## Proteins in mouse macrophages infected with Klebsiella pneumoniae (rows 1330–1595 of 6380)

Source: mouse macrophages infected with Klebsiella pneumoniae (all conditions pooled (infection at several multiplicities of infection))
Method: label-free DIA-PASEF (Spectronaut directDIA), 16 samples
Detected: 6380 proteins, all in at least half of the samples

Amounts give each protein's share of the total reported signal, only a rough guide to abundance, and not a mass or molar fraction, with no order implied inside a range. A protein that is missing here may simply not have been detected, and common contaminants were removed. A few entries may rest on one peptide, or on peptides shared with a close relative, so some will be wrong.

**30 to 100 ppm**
Aaas – Aladin
Abcb1b – ATP-dependent translocase ABCB1
Abhd12 – Lysophosphatidylserine lipase ABHD12
Abl1 – Tyrosine-protein kinase ABL1
Acad9 – Complex I assembly factor ACAD9, mitochondrial
Acads – Short-chain specific acyl-CoA dehydrogenase, mitochondrial
Acin1 – Apoptotic chromatin condensation inducer in the nucleus
Adgre1 – Adhesion G protein-coupled receptor E1
Ahcyl2 – Putative adenosylhomocysteinase 3
Aip – AH receptor-interacting protein
Ak3 – GTP:AMP phosphotransferase AK3, mitochondrial
Akr1b8 – Aldose reductase-related protein 2
Akr1c13 – Aldo-keto reductase family 1 member C13
Alad – Delta-aminolevulinic acid dehydratase
Aldh16a1 – Aldehyde dehydrogenase family 16 member A1
Anxa11 – Annexin A11
Ap1g1 – AP-1 complex subunit gamma-1
Ap3b1 – AP-3 complex subunit beta-1
Apbb1ip – Amyloid beta A4 precursor protein-binding family B member 1-interacting protein
Arf4 – ADP-ribosylation factor 4
Arhgap45 – Rho GTPase activating protein 45
Arl6ip1 – ADP-ribosylation factor-like protein 6-interacting protein 1
Arln – Sarcoplasmic/endoplasmic reticulum calcium ATPase regulator ARLN
Atox1 – Copper transport protein ATOX1
Atp2b1 – Plasma membrane calcium-transporting ATPase 1
Atp5f1d – ATP synthase F(1) complex subunit delta, mitochondrial
Atp5mk – ATP synthase F(0) complex subunit k, mitochondrial
Atp6v1e1 – V-type proton ATPase subunit E 1
Atxn10 – Ataxin-10
Atxn2l – Ataxin-2-like protein
B4galnt1 – Beta-1,4 N-acetylgalactosaminyltransferase 1
Bckdhb – 2-oxoisovalerate dehydrogenase subunit beta, mitochondrial
Blvrb – Flavin reductase (NADPH)
Bud31 – Protein BUD31 homolog
Bysl – Bystin
Cbr3 – Carbonyl reductase [NADPH] 3
Ccar1 – Cell division cycle and apoptosis regulator protein 1
Cd2ap – CD2-associated protein
Cdk11b – Cyclin-dependent kinase 11B
Clptm1 – Putative lipid scramblase CLPTM1
Cltb – Clathrin light chain B
Cnot1 – CCR4-NOT transcription complex subunit 1
Cnpy2 – Protein canopy homolog 2
Colec12 – Collectin-12
Cox7a2 – Cytochrome c oxidase subunit 7A2, mitochondrial
Cpsf3 – Cleavage and polyadenylation specificity factor subunit 3
Cst3 – Cystatin-C
Ctbp2 – C-terminal-binding protein 2
Cul4a – Cullin-4A
Cyb5b – Cytochrome b5 type B
Dbnl – Drebrin-like protein
Dcaf8 – DDB1- and CUL4-associated factor 8
Dctn1 – Dynactin subunit 1
Ddt – D-dopachrome decarboxylase
Ddx54 – ATP-dependent RNA helicase DDX54
Dnajc11 – DnaJ homolog subfamily C member 11
Dnm1l – Dynamin-1-like protein
Dock8 – Dedicator of cytokinesis protein 8
Dpy30 – Protein dpy-30 homolog
Dusp3 – Dual specificity protein phosphatase 3
Dynlrb1 – Dynein light chain roadblock-type 1
Echdc1 – Ethylmalonyl-CoA decarboxylase
Edc4 – Enhancer of mRNA-decapping protein 4
Edf1 – Endothelial differentiation-related factor 1
Ehd4 – EH domain-containing protein 4
Eif1ax – Eukaryotic translation initiation factor 1A, X-chromosomal
Eif2b5 – Translation initiation factor eIF2B subunit epsilon
Emc1 – ER membrane protein complex subunit 1
Emg1 – Ribosomal RNA small subunit methyltransferase NEP1
Eml4 – Echinoderm microtubule-associated protein-like 4
Eno3 – Beta-enolase
Ethe1 – Persulfide dioxygenase ETHE1, mitochondrial
Exosc2 – Exosome complex component RRP4
Exosc6 – Exosome complex component MTR3
F13a1 – Coagulation factor XIII A chain
Fkbp8 – Peptidyl-prolyl cis-trans isomerase FKBP8
Fmnl1 – Formin-like protein 1
G3bp2 – Ras GTPase-activating protein-binding protein 2
Gaa – Lysosomal alpha-glucosidase
Galnt7 – N-acetylgalactosaminyltransferase 7
Gar1 – H/ACA ribonucleoprotein complex subunit 1
Gatd3 – Glutamine amidotransferase-like class 1 domain-containing protein 3, mitochondrial
Gba1 – Lysosomal acid glucosylceramidase
Gla – Alpha-galactosidase A
Glb1 – Beta-galactosidase
Gmfb – Glia maturation factor beta
Gmppa – Mannose-1-phosphate guanylyltransferase regulatory subunit alpha
Gmpr2 – GMP reductase 2
Gnai3 – Guanine nucleotide-binding protein G(i) subunit alpha-3
Gnl1 – Guanine nucleotide-binding protein-like 1
Gphn – Gephyrin
Gps1 – COP9 signalosome complex subunit 1
Grhpr – Glyoxylate reductase/hydroxypyruvate reductase
Gss – Glutathione synthetase
Gys1 – Glycogen [starch] synthase, muscle
Heatr3 – HEAT repeat-containing protein 3
Hgh1 – Protein HGH1 homolog
Hmgb3 – High mobility group protein B3
Hmgcl – Hydroxymethylglutaryl-CoA lyase, mitochondrial
Hmox1 – Heme oxygenase 1
Hpcal1 – Hippocalcin-like protein 1
Hpgds – Hematopoietic prostaglandin D synthase
Hsbp1 – Heat shock factor-binding protein 1
Huwe1 – E3 ubiquitin-protein ligase HUWE1
Icam1 – Intercellular adhesion molecule 1
Ilkap – Integrin-linked kinase-associated serine/threonine phosphatase 2C
Impdh1 – Inosine-5'-monophosphate dehydrogenase 1
Ino80 – Chromatin-remodeling ATPase INO80
Ino80b – INO80 complex subunit B
Ipo9 – Importin-9
Irf2bp2 – Interferon regulatory factor 2-binding protein 2
Itgam – Integrin alpha-M
Itpa – Inosine triphosphate pyrophosphatase
Ivd – Isovaleryl-CoA dehydrogenase, mitochondrial
Junb – Transcription factor JunB
Klc1 – Kinesin light chain
Kpna6 – Importin subunit alpha-7
Lman1 – Protein ERGIC-53
Lrrc47 – Leucine-rich repeat-containing protein 47
Lss – Lanosterol synthase
Ly6e – Lymphocyte antigen 6E
Ly86 – Lymphocyte antigen 86
Mad2l1 – Mitotic spindle assembly checkpoint protein MAD2A
Maea – E3 ubiquitin-protein transferase MAEA
Mak16 – Protein MAK16 homolog
Mapk1 – Mitogen-activated protein kinase 1
Mapk14 – Mitogen-activated protein kinase 14
Mettl1 – tRNA (guanine-N(7)-)-methyltransferase
Mlec – Malectin
Mmtag2 – Multiple myeloma tumor-associated protein 2 homolog
Mrpl1 – Large ribosomal subunit protein uL1m
Mrpl13 – Large ribosomal subunit protein uL13m
Mrpl15 – Large ribosomal subunit protein uL15m
Mrpl28 – Large ribosomal subunit protein bL28m
Mrpl50 – Large ribosomal subunit protein mL50
Mtx2 – Metaxin-2
Mvd – Diphosphomevalonate decarboxylase
Myo1g – Unconventional myosin-Ig
Ncbp1 – Nuclear cap-binding protein subunit 1
Ndrg1 – Protein NDRG1
Ndufa7 – NADH dehydrogenase [ubiquinone] 1 alpha subcomplex subunit 7
Ndufa8 – NADH dehydrogenase [ubiquinone] 1 alpha subcomplex subunit 8
Ndufs7 – NADH dehydrogenase [ubiquinone] iron-sulfur protein 7, mitochondrial
Nif3l1 – NIF3-like protein 1
Nit2 – Omega-amidase NIT2
Nploc4 – Nuclear protein localization protein 4 homolog
Npm3 – Nucleoplasmin-3
Nptn – Neuroplastin
Nsun5 – 28S rRNA (cytosine-C(5))-methyltransferase
Nup160 – Nuclear pore complex protein Nup160
Nup205 – Nucleoporin 205
Nup50 – Nuclear pore complex protein Nup50
Ostc – Oligosaccharyltransferase complex subunit OSTC
Pacsin2 – Protein kinase C and casein kinase substrate in neurons protein 2
Paf1 – RNA polymerase II-associated factor 1 homolog
Pcca – Propionyl-CoA carboxylase alpha chain, mitochondrial
Pccb – Propionyl-CoA carboxylase beta chain, mitochondrial
Pdap1 – 28 kDa heat- and acid-stable phosphoprotein
Pdcd5 – Programmed cell death protein 5
Pdha1 – Pyruvate dehydrogenase E1 component subunit alpha, somatic form, mitochondrial
Pdk1 – [Pyruvate dehydrogenase (acetyl-transferring)] kinase isozyme 1, mitochondrial
Pelp1 – Proline-, glutamic acid- and leucine-rich protein 1
Pfkm – ATP-dependent 6-phosphofructokinase, muscle type
Pklr – Pyruvate kinase
Pla2g4a – Cytosolic phospholipase A2
Plaa – Phospholipase A-2-activating protein
Pld3 – 5'-3' exonuclease PLD3
Pld4 – 5'-3' exonuclease PLD4
Plgrkt – Plasminogen receptor (KT)
Pnkp – Bifunctional polynucleotide phosphatase/kinase
Pnpt1 – Polyribonucleotide nucleotidyltransferase 1, mitochondrial
Polr1c – DNA-directed RNA polymerases I and III subunit RPAC1
Polr1e – DNA-directed RNA polymerase I subunit RPA49
Pop1 – Processing of 1, ribonuclease P/MRP family, (S. cerevisiae)
Ppp2ca – Serine/threonine-protein phosphatase 2A catalytic subunit alpha isoform
Ppp2r2a – Serine/threonine-protein phosphatase 2A 55 kDa regulatory subunit B alpha isoform
Pqbp1 – Polyglutamine-binding protein 1
Prkacb – cAMP-dependent protein kinase catalytic subunit beta
Prkar1a – cAMP-dependent protein kinase type I-alpha regulatory subunit
Prpf3 – U4/U6 small nuclear ribonucleoprotein Prp3
Prpf4 – U4/U6 small nuclear ribonucleoprotein Prp4
Prpf40a – Pre-mRNA-processing factor 40 homolog A
Psmb2 – Proteasome subunit beta type-2
Psmc5 – 26S proteasome regulatory subunit 8
Pspc1 – Paraspeckle component 1
Pura – Transcriptional activator protein Pur-alpha
Rab21 – Ras-related protein Rab-21
Rab3gap2 – Rab3 GTPase-activating protein non-catalytic subunit
Rab9a – Ras-related protein Rab-9A
Rad23b – UV excision repair protein RAD23 homolog B
Rap1b – Ras-related protein Rap-1b
Rassf2 – Ras association domain-containing protein 2
Rbpj – Recombining binding protein suppressor of hairless
Rfc5 – Replication factor C subunit 5
Rida – 2-iminobutanoate/2-iminopropanoate deaminase
Rock2 – Rho-associated protein kinase 2
Rtn4 – Reticulon-4
S100a11 – Protein S100-A11
Safb – Scaffold attachment factor B1
Sar1a – small monomeric GTPase
Sephs1 – Selenide, water dikinase 1
Sf3a1 – Splicing factor 3A subunit 1
Slc2a1 – Solute carrier family 2, facilitated glucose transporter member 1
Smarca4 – SWI/SNF-related matrix-associated actin-dependent regulator of chromatin subfamily A member 4
Snrnp40 – U5 small nuclear ribonucleoprotein 40 kDa protein
Snrpb2 – U2 small nuclear ribonucleoprotein B''
Snrpc – U1 small nuclear ribonucleoprotein C
Snx12 – Sorting nexin-12
Snx27 – Sorting nexin-27
Snx9 – Sorting nexin-9
Soat1 – Sterol O-acyltransferase 1
Sod2 – Superoxide dismutase [Mn], mitochondrial
Spg21 – Maspardin
Srp68 – Signal recognition particle subunit SRP68
Srprb – Signal recognition particle receptor subunit beta
Ssu72 – RNA polymerase II subunit A C-terminal domain phosphatase SSU72
Stub1 – E3 ubiquitin-protein ligase CHIP
Stx12 – Syntaxin-12
Sugt1 – Protein SGT1 homolog
Sumo1 – Small ubiquitin-related modifier 1
Supt4h1a/Supt4h1b – Transcription elongation factor SPT4-A
Swap70 – Switch-associated protein 70
Swi5 – DNA repair protein SWI5 homolog
Thoc2 – THO complex subunit 2
Thumpd1 – THUMP domain-containing protein 1
Thyn1 – Thymocyte nuclear protein 1
Tlr13 – Toll-like receptor 13
Tmco1 – Calcium load-activated calcium channel
Tmem70 – Transmembrane protein 70, mitochondrial
Tnf – Tumor necrosis factor
Tomm70 – Mitochondrial import receptor subunit TOM70
Trip12 – E3 ubiquitin-protein ligase TRIP12
Trnt1 – CCA tRNA nucleotidyltransferase 1, mitochondrial
Ttll12 – Tubulin--tyrosine ligase-like protein 12
Tubb4a – Tubulin beta-4A chain
Txnl1 – Thioredoxin-like protein 1
Ube2e1 – Ubiquitin-conjugating enzyme E2 E1
Ubxn1 – UBX domain-containing protein 1
Ufl1 – E3 UFM1-protein ligase 1
Uhrf1 – E3 ubiquitin-protein ligase UHRF1
Usp15 – Ubiquitin carboxyl-terminal hydrolase 15
Usp4 – Ubiquitin carboxyl-terminal hydrolase 4
Usp8 – Ubiquitin carboxyl-terminal hydrolase 8
Vac14 – Protein VAC14 homolog
Vamp8 – Vesicle-associated membrane protein 8
Vapb – Vesicle-associated membrane protein-associated protein B
Vcl – Vinculin
Vkorc1 – Vitamin K epoxide reductase complex subunit 1
Vps16 – Vacuolar protein sorting-associated protein 16 homolog
Vps25 – Vacuolar protein-sorting-associated protein 25
Vps33a – Vacuolar protein sorting-associated protein 33A
Vps35l – VPS35 endosomal protein-sorting factor-like
Vrk1 – Serine/threonine-protein kinase VRK1
Washc1 – WASH complex subunit 1
Wdhd1 – WD repeat and HMG-box DNA-binding protein 1
Wdr18 – WD repeat-containing protein 18
Wdr26 – WD repeat-containing protein 26
Wdr6 – tRNA (34-2'-O)-methyltransferase regulator WDR6
Wdr91 – WD repeat-containing protein 91
Wnk1 – Serine/threonine-protein kinase WNK1
Xpo1 – Exportin-1
Xpot – Exportin-T
Yars2 – Tyrosine--tRNA ligase, mitochondrial
Zcchc7 – Zinc finger CCHC domain-containing protein 7
Znf622 – Cytoplasmic 60S subunit biogenesis factor ZNF622
Znrd2 – Protein ZNRD2